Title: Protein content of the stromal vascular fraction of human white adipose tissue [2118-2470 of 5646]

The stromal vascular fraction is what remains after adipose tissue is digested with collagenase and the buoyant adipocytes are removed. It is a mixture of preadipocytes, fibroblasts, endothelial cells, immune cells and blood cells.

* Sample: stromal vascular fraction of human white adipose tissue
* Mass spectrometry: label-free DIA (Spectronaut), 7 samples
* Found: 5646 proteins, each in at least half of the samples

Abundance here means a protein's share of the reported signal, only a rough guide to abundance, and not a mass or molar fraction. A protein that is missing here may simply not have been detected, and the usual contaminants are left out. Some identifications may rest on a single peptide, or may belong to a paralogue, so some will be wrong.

* PSMD12 26S proteasome non-ATPase regulatory subunit 12 [O00232]: 46 ppm
* LCP2 Lymphocyte cytosolic protein 2 [Q13094]: 46 ppm
* SNCG Gamma-synuclein [O76070]: 46 ppm
* HMOX2 Heme oxygenase 2 [P30519]: 46 ppm
* ACSF2 Medium-chain acyl-CoA ligase ACSF2, mitochondrial [Q96CM8]: 46 ppm
* EIF4A2 Eukaryotic initiation factor 4A-II [Q14240]: 46 ppm
* PGP Glycerol-3-phosphate phosphatase [A6NDG6]: 46 ppm
* PIGK GPI-anchor transamidase [Q92643]: 46 ppm
* ALG5 Dolichyl-phosphate beta-glucosyltransferase [Q9Y673]: 46 ppm
* TMED1 Transmembrane emp24 domain-containing protein 1 [Q13445]: 46 ppm
* CISD1 CDGSH iron-sulfur domain-containing protein 1 [Q9NZ45]: 46 ppm
* WASHC2C WASH complex subunit 2C [Q9Y4E1]: 46 ppm
* FCGR2B Low affinity immunoglobulin gamma Fc region receptor II-b [P31994]: 46 ppm
* ADSL Adenylosuccinate lyase [P30566]: 46 ppm
* AFDN Afadin [P55196]: 46 ppm
* COPS7A COP9 signalosome complex subunit 7a [Q9UBW8]: 46 ppm
* STARD3 Isoform of Q14849, MENTAL domain-containing protein [J3QS10]: 46 ppm
* TAP1 Antigen peptide transporter 1 [Q03518]: 46 ppm
* HBQ1 Hemoglobin subunit theta-1 [P09105]: 46 ppm
* CALHM5 Calcium homeostasis modulator protein 5 [Q8N5C1]: 46 ppm
* EIF3G Eukaryotic translation initiation factor 3 subunit G [O75821]: 46 ppm
* CLASP2 CLIP-associating protein 2 [O75122]: 46 ppm
* CUTC Copper homeostasis protein cutC homolog [Q9NTM9]: 46 ppm
* SNRNP70 U1 small nuclear ribonucleoprotein 70 kDa [P08621]: 46 ppm
* MTARC1 Mitochondrial amidoxime-reducing component 1 [Q5VT66]: 46 ppm
* HPX Hemopexin [P02790]: 46 ppm
* PIK3C2A Phosphatidylinositol 4-phosphate 3-kinase C2 domain-containing subunit alpha [O00443]: 46 ppm
* SEC24C Protein transport protein Sec24C [P53992]: 46 ppm
* THUMPD1 THUMP domain-containing protein 1 [Q9NXG2]: 46 ppm
* TBL2 Transducin beta-like protein 2 [Q9Y4P3]: 46 ppm
* HRC Sarcoplasmic reticulum histidine-rich calcium-binding protein [P23327]: 46 ppm
* SNRPA U1 small nuclear ribonucleoprotein A [P09012]: 46 ppm
* ECHDC1 Ethylmalonyl-CoA decarboxylase [Q9NTX5]: 46 ppm
* MX2 Interferon-induced GTP-binding protein Mx2 [P20592]: 46 ppm
* RDH14 Retinol dehydrogenase 14 [Q9HBH5]: 46 ppm
* NUDT16 U8 snoRNA-decapping enzyme [Q96DE0]: 46 ppm
* ARHGEF2 Rho guanine nucleotide exchange factor 2 [Q92974]: 46 ppm
* ANKRD44 Serine/threonine-protein phosphatase 6 regulatory ankyrin repeat subunit B [Q8N8A2]: 46 ppm
* LRCH1 Leucine-rich repeat and calponin homology domain-containing protein 1 [Q9Y2L9]: 46 ppm
* SORT1 Sortilin [Q99523]: 45 ppm
* RAB3D Ras-related protein Rab-3D [O95716]: 45 ppm
* MRPL58 Large ribosomal subunit protein mL62 [Q14197]: 45 ppm
* HMOX1 Heme oxygenase 1 [P09601]: 45 ppm
* RAB30 Ras-related protein Rab-30 [Q15771]: 45 ppm
* ENG Endoglin [P17813]: 45 ppm
* ITGB5 Integrin beta-5 [P18084]: 45 ppm
* RDH11 Retinol dehydrogenase 11 [Q8TC12]: 45 ppm
* CREB1 Cyclic AMP-responsive element-binding protein 1 [P16220]: 45 ppm
* WDR18 WD repeat-containing protein 18 [Q9BV38]: 45 ppm
* VCAM1 Vascular cell adhesion protein 1 [P19320]: 45 ppm
* DARS2 Aspartate--tRNA ligase, mitochondrial [Q6PI48]: 45 ppm
* RAB23 Ras-related protein Rab-23 [Q9ULC3]: 45 ppm
* ALG2 Alpha-1,3/1,6-mannosyltransferase ALG2 [Q9H553]: 45 ppm
* PCYT2 Ethanolamine-phosphate cytidylyltransferase [Q99447]: 45 ppm
* PITPNA Phosphatidylinositol transfer protein alpha isoform [Q00169]: 45 ppm
* ABCF1 ATP-binding cassette sub-family F member 1 [Q8NE71]: 45 ppm
* BNIP3L BCL2/adenovirus E1B 19 kDa protein-interacting protein 3-like [O60238]: 45 ppm
* POLR2C DNA-directed RNA polymerase II subunit RPB3 [P19387]: 45 ppm
* GSTM1 Glutathione S-transferase Mu 1 [P09488]: 45 ppm
* RBM4 RNA-binding protein 4 [Q9BWF3]: 45 ppm
* TAOK3 Serine/threonine-protein kinase TAO3 [Q9H2K8]: 45 ppm
* ITGAL Integrin alpha-L [P20701]: 45 ppm
* CIRBP Cold-inducible RNA-binding protein [Q14011]: 45 ppm
* NDUFA10 NADH dehydrogenase [ubiquinone] 1 alpha subcomplex subunit 10, mitochondrial [O95299]: 45 ppm
* SEPTIN6 Septin-6 [Q14141]: 45 ppm
* ZNF207 BUB3-interacting and GLEBS motif-containing protein ZNF207 [O43670]: 45 ppm
* C11orf98 Uncharacterized protein C11orf98 [E9PRG8]: 45 ppm
* MRPS14 Small ribosomal subunit protein uS14m [O60783]: 45 ppm
* NME3 Nucleoside diphosphate kinase 3 [Q13232]: 45 ppm
* ETF1 Eukaryotic peptide chain release factor subunit 1 [P62495]: 45 ppm
* TOMM70 Mitochondrial import receptor subunit TOM70 [O94826]: 45 ppm
* PSIP1 PC4 and SFRS1-interacting protein [O75475]: 45 ppm
* MCTS1 Malignant T-cell-amplified sequence 1 [Q9ULC4]: 45 ppm
* PAIP1 Polyadenylate-binding protein-interacting protein 1 [Q9H074]: 45 ppm
* EEA1 Early endosome antigen 1 [Q15075]: 44 ppm
* GABARAPL2 Gamma-aminobutyric acid receptor-associated protein-like 2 [P60520]: 44 ppm
* PRF1 Perforin-1 [P14222]: 44 ppm
* RTN2 Reticulon-2 [O75298]: 44 ppm
* PHYKPL 5-phosphohydroxy-L-lysine phospho-lyase [Q8IUZ5]: 44 ppm
* URM1 Ubiquitin-related modifier 1 [Q9BTM9]: 44 ppm
* TIMM50 Mitochondrial import inner membrane translocase subunit TIM50 [Q3ZCQ8]: 44 ppm
* PNKP Bifunctional polynucleotide phosphatase/kinase [Q96T60]: 44 ppm
* NLN Neurolysin, mitochondrial [Q9BYT8]: 44 ppm
* MPI Mannose-6-phosphate isomerase [P34949]: 44 ppm
* ATP6AP1 V-type proton ATPase subunit S1 [Q15904]: 44 ppm
* ARRB2 Beta-arrestin-2 [P32121]: 44 ppm
* LRBA Isoform of P50851, Lipopolysaccharide-responsive and beige-like anchor protein [A0A494C1L5]: 44 ppm
* NUP160 Nuclear pore complex protein Nup160 [Q12769]: 44 ppm
* SEMA7A Semaphorin-7A [O75326]: 44 ppm
* ARF5 ADP-ribosylation factor 5 [P84085]: 44 ppm
* CD82 CD82 antigen [P27701]: 44 ppm
* TSPAN15 Tetraspanin-15 [O95858]: 44 ppm
* MRPS10 Small ribosomal subunit protein uS10m [P82664]: 44 ppm
* MTMR2 Phosphatidylinositol-3,5-bisphosphate 3-phosphatase MTMR2 [Q13614]: 44 ppm
* FBXO11 F-box only protein 11 [Q86XK2]: 44 ppm
* MRPS28 Small ribosomal subunit protein bS1m [Q9Y2Q9]: 44 ppm
* SNX18 Sorting nexin-18 [Q96RF0]: 44 ppm
* RENBP N-acylglucosamine 2-epimerase [P51606]: 44 ppm
* GOLGA4 Golgin subfamily A member 4 [Q13439]: 44 ppm
* NPC1 NPC intracellular cholesterol transporter 1 [O15118]: 44 ppm
* VAPB Vesicle-associated membrane protein-associated protein B/C [O95292]: 44 ppm
* MTM1 Myotubularin [Q13496]: 44 ppm
* L3HYPDH Trans-3-hydroxy-L-proline dehydratase [Q96EM0]: 44 ppm
* MRPS23 Small ribosomal subunit protein mS23 [Q9Y3D9]: 44 ppm
* PFDN1 Prefoldin subunit 1 [O60925]: 44 ppm
* NFIC Nuclear factor 1 C-type [P08651]: 44 ppm
* VPS25 Vacuolar protein-sorting-associated protein 25 [Q9BRG1]: 44 ppm
* LAMTOR5 Ragulator complex protein LAMTOR5 [O43504]: 44 ppm
* KLC1 Kinesin light chain 1 [Q07866]: 44 ppm
* ARPIN Arpin [Q7Z6K5]: 43 ppm
* GNG11 Guanine nucleotide-binding protein G(I)/G(S)/G(O) subunit gamma-11 [P61952]: 43 ppm
* RHOT1 Mitochondrial Rho GTPase 1 [Q8IXI2]: 43 ppm
* ESYT2 Extended synaptotagmin-2 [A0FGR8]: 43 ppm
* ERLEC1 Endoplasmic reticulum lectin 1 [Q96DZ1]: 43 ppm
* TP53I11 Tumor protein p53-inducible protein 11 [O14683]: 43 ppm
* NDUFA5 NADH dehydrogenase [ubiquinone] 1 alpha subcomplex subunit 5 [Q16718]: 43 ppm
* NUP155 Nuclear pore complex protein Nup155 [O75694]: 43 ppm
* MPC2 Mitochondrial pyruvate carrier 2 [O95563]: 43 ppm
* EMC8 ER membrane protein complex subunit 8 [O43402]: 43 ppm
* POGLUT1 Protein O-glucosyltransferase 1 [Q8NBL1]: 43 ppm
* OGFR Opioid growth factor receptor [Q9NZT2]: 43 ppm
* SUPV3L1 ATP-dependent RNA helicase SUPV3L1, mitochondrial [Q8IYB8]: 43 ppm
* RPL37A Large ribosomal subunit protein eL43 [P61513]: 43 ppm
* NMT1 Glycylpeptide N-tetradecanoyltransferase 1 [P30419]: 43 ppm
* CRKL Crk-like protein [P46109]: 43 ppm
* TTN Titin [Q8WZ42]: 43 ppm
* SYK Tyrosine-protein kinase SYK [P43405]: 43 ppm
* MTX1 Metaxin-1 [Q13505]: 43 ppm
* ECI2 Enoyl-CoA delta isomerase 2 [O75521]: 43 ppm
* IGKV3-20 Immunoglobulin kappa variable 3-20 [P01619]: 43 ppm
* PTPN12 Tyrosine-protein phosphatase non-receptor type 12 [Q05209]: 43 ppm
* LRRC25 Leucine-rich repeat-containing protein 25 [Q8N386]: 43 ppm
* RANGAP1 Ran GTPase-activating protein 1 [P46060]: 43 ppm
* PPFIBP1 Liprin-beta-1 [Q86W92]: 43 ppm
* EIF6 Eukaryotic translation initiation factor 6 [P56537]: 43 ppm
* CMC2 COX assembly mitochondrial protein 2 homolog [Q9NRP2]: 43 ppm
* AAK1 AP2-associated protein kinase 1 [Q2M2I8]: 43 ppm
* VPS45 Vacuolar protein sorting-associated protein 45 [Q9NRW7]: 43 ppm
* SHMT1 Serine hydroxymethyltransferase, cytosolic [P34896]: 43 ppm
* UMPS Uridine 5'-monophosphate synthase [P11172]: 43 ppm
* AAMDC Mth938 domain-containing protein [Q9H7C9]: 43 ppm
* ATP5ME ATP synthase F(0) complex subunit e, mitochondrial [P56385]: 43 ppm
* CNPY4 Protein canopy homolog 4 [Q8N129]: 42 ppm
* ACADL Long-chain specific acyl-CoA dehydrogenase, mitochondrial [P28330]: 42 ppm
* DPM3 Dolichol-phosphate mannosyltransferase subunit 3 [Q9P2X0]: 42 ppm
* ACOX1 Peroxisomal acyl-coenzyme A oxidase 1 [Q15067]: 42 ppm
* CC2D1A Coiled-coil and C2 domain-containing protein 1A [Q6P1N0]: 42 ppm
* VTA1 Vacuolar protein sorting-associated protein VTA1 homolog [Q9NP79]: 42 ppm
* NDUFA1 NADH dehydrogenase [ubiquinone] 1 alpha subcomplex subunit 1 [O15239]: 42 ppm
* NDUFV3 NADH dehydrogenase [ubiquinone] flavoprotein 3, mitochondrial [P56181]: 42 ppm
* COMMD7 COMM domain-containing protein 7 [Q86VX2]: 42 ppm
* SEPHS1 Selenide, water dikinase 1 [P49903]: 42 ppm
* MRPL13 Large ribosomal subunit protein uL13m [Q9BYD1]: 42 ppm
* CD276 CD276 antigen [Q5ZPR3]: 42 ppm
* CES2 Cocaine esterase [O00748]: 42 ppm
* ACAA1 3-ketoacyl-CoA thiolase, peroxisomal [P09110]: 42 ppm
* FAHD1 Oxaloacetate tautomerase FAHD1, mitochondrial [Q6P587]: 42 ppm
* SCRN2 Secernin-2 [Q96FV2]: 42 ppm
* PACSIN2 Protein kinase C and casein kinase substrate in neurons protein 2 [Q9UNF0]: 42 ppm
* POLR2B DNA-directed RNA polymerase II subunit RPB2 [P30876]: 42 ppm
* ERMAP Erythroid membrane-associated protein [Q96PL5]: 42 ppm
* TRIM47 E3 ubiquitin-protein ligase TRIM47 [Q96LD4]: 42 ppm
* RBBP7 Histone-binding protein RBBP7 [Q16576]: 42 ppm
* TIMM8B Mitochondrial import inner membrane translocase subunit Tim8 B [Q9Y5J9]: 42 ppm
* ENSEMBL:ENSBTAP00000023402 taurus) 46 kDa protein: 42 ppm
* MYO1G Unconventional myosin-Ig [B0I1T2]: 42 ppm
* CHID1 Chitinase domain-containing protein 1 [Q9BWS9]: 42 ppm
* GRN Progranulin [P28799]: 42 ppm
* PHF3 PHD finger protein 3 [Q92576]: 42 ppm
* RANBP2 E3 SUMO-protein ligase RanBP2 [P49792]: 42 ppm
* LRRC8C Volume-regulated anion channel subunit LRRC8C [Q8TDW0]: 42 ppm
* HSPA12A Heat shock 70 kDa protein 12A [O43301]: 42 ppm
* TMEM182 Transmembrane protein 182 [Q6ZP80]: 42 ppm
* RBM3 RNA-binding protein 3 [P98179]: 42 ppm
* DPYD Dihydropyrimidine dehydrogenase [NADP(+)] [Q12882]: 42 ppm
* EHBP1 EH domain-binding protein 1 [Q8NDI1]: 42 ppm
* TM4SF1 Transmembrane 4 L6 family member 1 [P30408]: 41 ppm
* HSPH1 Heat shock protein 105 kDa [Q92598]: 41 ppm
* FBXO7 F-box only protein 7 [Q9Y3I1]: 41 ppm
* SFT2D2 Vesicle transport protein SFT2B [O95562]: 41 ppm
* PPIH Peptidyl-prolyl cis-trans isomerase H [O43447]: 41 ppm
* NUDCD1 NudC domain-containing protein 1 [Q96RS6]: 41 ppm
* IRF2BPL Probable E3 ubiquitin-protein ligase IRF2BPL [Q9H1B7]: 41 ppm
* MT-ND2 NADH-ubiquinone oxidoreductase chain 2 [P03891]: 41 ppm
* GRPEL1 GrpE protein homolog 1, mitochondrial [Q9HAV7]: 41 ppm
* CYRIA CYFIP-related Rac1 interactor A [Q9H0Q0]: 41 ppm
* TCOF1 Treacle protein [Q13428]: 41 ppm
* CPSF3 Cleavage and polyadenylation specificity factor subunit 3 [Q9UKF6]: 41 ppm
* RPL36AL Ribosomal protein eL42-like [Q969Q0]: 41 ppm
* SLC25A22 Mitochondrial glutamate carrier 1 [Q9H936]: 41 ppm
* METAP2 Methionine aminopeptidase 2 [P50579]: 41 ppm
* EXOC7 Exocyst complex component 7 [Q9UPT5]: 41 ppm
* PABPC4 Polyadenylate-binding protein 4 [Q13310]: 41 ppm
* XRN2 5'-3' exoribonuclease 2 [Q9H0D6]: 41 ppm
* SEC16A Protein transport protein Sec16A [O15027]: 41 ppm
* FMNL1 Formin-like protein 1 [O95466]: 41 ppm
* TWF1 Twinfilin-1 [Q12792]: 41 ppm
* SLFN11 Schlafen family member 11 [Q7Z7L1]: 41 ppm
* GLRX3 Glutaredoxin-3 [O76003]: 41 ppm
* DOCK2 Dedicator of cytokinesis protein 2 [Q92608]: 41 ppm
* TRIM21 E3 ubiquitin-protein ligase TRIM21 [P19474]: 41 ppm
* SH3KBP1 SH3 domain-containing kinase-binding protein 1 [Q96B97]: 41 ppm
* HSP90AB4P Putative heat shock protein HSP 90-beta 4 [Q58FF6]: 41 ppm
* CCN2 CCN family member 2 [P29279]: 41 ppm
* AIFM2 Ferroptosis suppressor protein 1 [Q9BRQ8]: 41 ppm
* NACA Nascent polypeptide-associated complex subunit alpha, muscle-specific form [E9PAV3]: 41 ppm
* LACTB Serine beta-lactamase-like protein LACTB, mitochondrial [P83111]: 41 ppm
* ABHD11 sn-1-specific diacylglycerol lipase ABHD11 [Q8NFV4]: 41 ppm
* STX5 Syntaxin-5 [Q13190]: 41 ppm
* UROD Uroporphyrinogen decarboxylase [P06132]: 41 ppm
* HPCAL1 Hippocalcin-like protein 1 [P37235]: 41 ppm
* ITGA11 Integrin alpha-11 [Q9UKX5]: 41 ppm
* DNAJA4 DnaJ homolog subfamily A member 4 [Q8WW22]: 41 ppm
* HTRA2 Serine protease HTRA2, mitochondrial [O43464]: 41 ppm
* VKORC1 Vitamin K epoxide reductase complex subunit 1 [Q9BQB6]: 40 ppm
* ANGPTL2 Angiopoietin-related protein 2 [Q9UKU9]: 40 ppm
* FKBP10 Peptidyl-prolyl cis-trans isomerase FKBP10 [Q96AY3]: 40 ppm
* ARHGEF10 Rho guanine nucleotide exchange factor 10 [O15013]: 40 ppm
* BRK1 Protein BRICK1 [Q8WUW1]: 40 ppm
* PLCB3 1-phosphatidylinositol 4,5-bisphosphate phosphodiesterase beta-3 [Q01970]: 40 ppm
* NIPSNAP2 Protein NipSnap homolog 2 [O75323]: 40 ppm
* RNPS1 RNA-binding protein with serine-rich domain 1 [Q15287]: 40 ppm
* EBP 3-beta-hydroxysteroid-Delta(8),Delta(7)-isomerase [Q15125]: 40 ppm
* HIC1 Hypermethylated in cancer 1 protein [Q14526]: 40 ppm
* PCYT1A Choline-phosphate cytidylyltransferase A [P49585]: 40 ppm
* COPS5 COP9 signalosome complex subunit 5 [Q92905]: 40 ppm
* CUTA Protein CutA [O60888]: 40 ppm
* PPOX Protoporphyrinogen oxidase [P50336]: 40 ppm
* ENAH Protein enabled homolog [Q8N8S7]: 40 ppm
* FLNC Filamin-C [Q14315]: 40 ppm
* RAE1 mRNA export factor RAE1 [P78406]: 40 ppm
* CDC42BPA Serine/threonine-protein kinase MRCK alpha [Q5VT25]: 40 ppm
* AP1G1 AP-1 complex subunit gamma-1 [O43747]: 40 ppm
* FARP1 FERM, ARHGEF and pleckstrin domain-containing protein 1 [Q9Y4F1]: 40 ppm
* MACF1 Isoform of Q9UPN3, Microtubule-actin cross-linking factor 1, isoforms 1/2/3/5 [H3BQK9]: 40 ppm
* ITIH5 Inter-alpha-trypsin inhibitor heavy chain H5 [Q86UX2]: 40 ppm
* RBX1 E3 ubiquitin-protein ligase RBX1 [P62877]: 40 ppm
* PCBD1 Pterin-4-alpha-carbinolamine dehydratase [P61457]: 40 ppm
* MRPL11 Large ribosomal subunit protein uL11m [Q9Y3B7]: 40 ppm
* EIF4G2 Eukaryotic translation initiation factor 4 gamma 2 [P78344]: 40 ppm
* AUH Methylglutaconyl-CoA hydratase, mitochondrial [Q13825]: 40 ppm
* NQO2 Ribosyldihydronicotinamide dehydrogenase [quinone] [P16083]: 40 ppm
* VASP Vasodilator-stimulated phosphoprotein [P50552]: 40 ppm
* STEAP3 Metalloreductase STEAP3 [Q658P3]: 40 ppm
* SMC1A Structural maintenance of chromosomes protein 1A [Q14683]: 40 ppm
* S1PR1 Sphingosine 1-phosphate receptor 1 [P21453]: 40 ppm
* RAB6D Ras-related protein Rab-6D [Q53S08]: 40 ppm
* KLHDC8B Kelch domain-containing protein 8B [Q8IXV7]: 40 ppm
* UFD1 Ubiquitin recognition factor in ER-associated degradation protein 1 [Q92890]: 40 ppm
* FABP3 Fatty acid-binding protein, heart [P05413]: 40 ppm
* GSDMD Gasdermin-D [P57764]: 40 ppm
* GBP1 Guanylate-binding protein 1 [P32455]: 40 ppm
* LIN7C Protein lin-7 homolog C [Q9NUP9]: 40 ppm
* AUP1 Lipid droplet-regulating VLDL assembly factor AUP1 [Q9Y679]: 40 ppm
* GSTM2 Glutathione S-transferase Mu 2 [P28161]: 40 ppm
* DCAF8 DDB1- and CUL4-associated factor 8 [Q5TAQ9]: 40 ppm
* GMPR GMP reductase 1 [P36959]: 40 ppm
* CTCF Transcriptional repressor CTCF [P49711]: 39 ppm
* XRCC1 DNA repair protein XRCC1 [P18887]: 39 ppm
* LPCAT2 Lysophosphatidylcholine acyltransferase 2 [Q7L5N7]: 39 ppm
* TIMM10 Mitochondrial import inner membrane translocase subunit Tim10 [P62072]: 39 ppm
* GP9 Platelet glycoprotein IX [P14770]: 39 ppm
* PLXDC2 Plexin domain-containing protein 2 [Q6UX71]: 39 ppm
* CR1 Complement receptor type 1 [P17927]: 39 ppm
* SMARCC2 SWI/SNF complex subunit SMARCC2 [Q8TAQ2]: 39 ppm
* DNAJB6 DnaJ homolog subfamily B member 6 [O75190]: 39 ppm
* IGF2R Cation-independent mannose-6-phosphate receptor [P11717]: 39 ppm
* USP15 Ubiquitin carboxyl-terminal hydrolase 15 [Q9Y4E8]: 39 ppm
* RHEB GTP-binding protein Rheb [Q15382]: 39 ppm
* TUBB3 Tubulin beta-3 chain [Q13509]: 39 ppm
* TRA2A Transformer-2 protein homolog alpha [Q13595]: 39 ppm
* BCL2L13 Bcl-2-like protein 13 [Q9BXK5]: 39 ppm
* STAT5B Signal transducer and activator of transcription 5B [P51692]: 39 ppm
* GPX7 Glutathione peroxidase 7 [Q96SL4]: 39 ppm
* RCC2 Protein RCC2 [Q9P258]: 39 ppm
* NDUFA4L2 NADH dehydrogenase [ubiquinone] 1 alpha subcomplex subunit 4-like 2 [Q9NRX3]: 39 ppm
* ALYREF THO complex subunit 4 [Q86V81]: 39 ppm
* CCN5 CCN family member 5 [O76076]: 39 ppm
* CHMP4B Charged multivesicular body protein 4b [Q9H444]: 39 ppm
* SPRYD4 SPRY domain-containing protein 4 [Q8WW59]: 39 ppm
* CLIP1 CAP-Gly domain-containing linker protein 1 [P30622]: 39 ppm
* SPAG9 C-Jun-amino-terminal kinase-interacting protein 4 [O60271]: 39 ppm
* FSHR Follicle-stimulating hormone receptor [P23945]: 39 ppm
* RNASE2 Non-secretory ribonuclease [P10153]: 39 ppm
* EIF4B Eukaryotic translation initiation factor 4B [P23588]: 39 ppm
* ENPP4 Bis(5'-adenosyl)-triphosphatase ENPP4 [Q9Y6X5]: 39 ppm
* CP Ceruloplasmin [P00450]: 39 ppm
* ABHD16A Phosphatidylserine lipase ABHD16A [O95870]: 39 ppm
* LGMN Legumain [Q99538]: 39 ppm
* NCBP1 Nuclear cap-binding protein subunit 1 [Q09161]: 39 ppm
* EIF2B3 Translation initiation factor eIF2B subunit gamma [Q9NR50]: 39 ppm
* SNX27 Sorting nexin-27 [Q96L92]: 39 ppm
* INTS2 Integrator complex subunit 2 [Q9H0H0]: 39 ppm
* GPX3 Glutathione peroxidase 3 [P22352]: 39 ppm
* COPG2 Coatomer subunit gamma-2 [Q9UBF2]: 39 ppm
* AMDHD2 N-acetylglucosamine-6-phosphate deacetylase [Q9Y303]: 39 ppm
* CYP20A1 Cytochrome P450 20A1 [Q6UW02]: 39 ppm
* LEMD3 Inner nuclear membrane protein Man1 [Q9Y2U8]: 39 ppm
* PMPCB Mitochondrial-processing peptidase subunit beta [O75439]: 39 ppm
* PLOD1 Procollagen-lysine,2-oxoglutarate 5-dioxygenase 1 [Q02809]: 39 ppm
* TOP1MT DNA topoisomerase I, mitochondrial [Q969P6]: 39 ppm
* LUC7L2 Putative RNA-binding protein Luc7-like 2 [Q9Y383]: 39 ppm
* UBXN7 UBX domain-containing protein 7 [O94888]: 39 ppm
* VPS33A Vacuolar protein sorting-associated protein 33A [Q96AX1]: 38 ppm
* HDHD3 Haloacid dehalogenase-like hydrolase domain-containing protein 3 [Q9BSH5]: 38 ppm
* EMC7 Endoplasmic reticulum membrane protein complex subunit 7 [Q9NPA0]: 38 ppm
* VCAN Versican core protein [P13611]: 38 ppm
* SAFB Scaffold attachment factor B1 [Q15424]: 38 ppm
* BAX Apoptosis regulator BAX [Q07812]: 38 ppm
* PADI2 Protein-arginine deiminase type-2 [Q9Y2J8]: 38 ppm
* CBFB Core-binding factor subunit beta [Q13951]: 38 ppm
* ACAT2 Acetyl-CoA acetyltransferase, cytosolic [Q9BWD1]: 38 ppm
* MTOR Serine/threonine-protein kinase mTOR [P42345]: 38 ppm
* LSM3 U6 snRNA-associated Sm-like protein LSm3 [P62310]: 38 ppm
* MOB4 MOB-like protein phocein [Q9Y3A3]: 38 ppm
* GFPT1 Glutamine--fructose-6-phosphate aminotransferase [isomerizing] 1 [Q06210]: 38 ppm
* PDCD5 Programmed cell death protein 5 [O14737]: 38 ppm
* SERPINA1 Alpha-1-antitrypsin [P01009]: 38 ppm
* NCOA7 Nuclear receptor coactivator 7 [Q8NI08]: 38 ppm
* IFI16 Gamma-interferon-inducible protein 16 [Q16666]: 38 ppm
* EMC4 ER membrane protein complex subunit 4 [Q5J8M3]: 38 ppm
* BACH1 Transcription regulator protein BACH1 [O14867]: 38 ppm
* PTX3 Pentraxin-related protein PTX3 [P26022]: 38 ppm
* TRAPPC6B Trafficking protein particle complex subunit 6B [Q86SZ2]: 38 ppm
* CELF2 CUGBP Elav-like family member 2 [O95319]: 38 ppm
* PSMC4 26S proteasome regulatory subunit 6B [P43686]: 38 ppm
* TUBGCP2 Gamma-tubulin complex component 2 [Q9BSJ2]: 38 ppm
* ANK2 Isoform of Q01484, Ankyrin-2 [A0A5F9ZGS5]: 38 ppm
* DRG2 Developmentally-regulated GTP-binding protein 2 [P55039]: 38 ppm
* LXN Latexin [Q9BS40]: 38 ppm
* TIMM13 Mitochondrial import inner membrane translocase subunit Tim13 [Q9Y5L4]: 38 ppm
* UCHL5 Ubiquitin carboxyl-terminal hydrolase isozyme L5 [Q9Y5K5]: 38 ppm
* VRK1 Serine/threonine-protein kinase VRK1 [Q99986]: 38 ppm
* RAB19 Ras-related protein Rab-19 [A4D1S5]: 38 ppm
* TAP2 Antigen peptide transporter 2 [Q03519]: 38 ppm
* ACTR10 Actin-related protein 10 [Q9NZ32]: 38 ppm
* NUBP1 Cytosolic Fe-S cluster assembly factor NUBP1 [P53384]: 38 ppm
* ELOC Elongin-C [Q15369]: 38 ppm
* AKAP9 A-kinase anchor protein 9 [Q99996]: 38 ppm
* FGF2 Fibroblast growth factor 2 [P09038]: 38 ppm
* PBDC1 Protein PBDC1 [Q9BVG4]: 38 ppm
* NIF3L1 NIF3-like protein 1 [Q9GZT8]: 38 ppm
* SRSF10 Serine/arginine-rich splicing factor 10 [O75494]: 38 ppm
* NOSTRIN Nostrin [Q8IVI9]: 38 ppm
* STAG1 Cohesin subunit SA-1 [Q8WVM7]: 38 ppm
* TRAPPC4 Trafficking protein particle complex subunit 4 [Q9Y296]: 38 ppm
* SORBS1 Sorbin and SH3 domain-containing protein 1 [Q9BX66]: 38 ppm
* AMPD2 AMP deaminase 2 [Q01433]: 38 ppm
* SNRPF Small nuclear ribonucleoprotein F [P62306]: 38 ppm
* MICAL1 [F-actin]-monooxygenase MICAL1 [Q8TDZ2]: 37 ppm
* THBS4 Thrombospondin-4 [P35443]: 37 ppm
* HINT3 Adenosine 5'-monophosphoramidase HINT3 [Q9NQE9]: 37 ppm
* CMBL Carboxymethylenebutenolidase homolog [Q96DG6]: 37 ppm